## Danio rerio si:ch211-114n24.6 Tubulin alpha chain [E7F244]

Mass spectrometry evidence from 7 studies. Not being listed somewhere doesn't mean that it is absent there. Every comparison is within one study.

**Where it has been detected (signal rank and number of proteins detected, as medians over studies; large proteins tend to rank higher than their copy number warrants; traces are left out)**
* testis — #9 of 1100 (1 study)
* liver — #160 of 3000 (2 studies, 39 to 280)
* tectum and habenula — #160 of 720 (1 study)
* telencephalon — #180 of 700 (1 study)
* medulla oblongata — #200 of 580 (1 study)
* eye — #520 of 2700 (1 study)
* gastrointestinal tract — #430 of 1700 (1 study)
* larval trunk — #1900 of 6800 (1 study)

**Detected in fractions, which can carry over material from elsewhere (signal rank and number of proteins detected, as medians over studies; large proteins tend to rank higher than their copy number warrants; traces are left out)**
* retina photoreceptors, outer segments — #23 of 1000 (1 study)
* brain, myelin — #46 of 480 (1 study)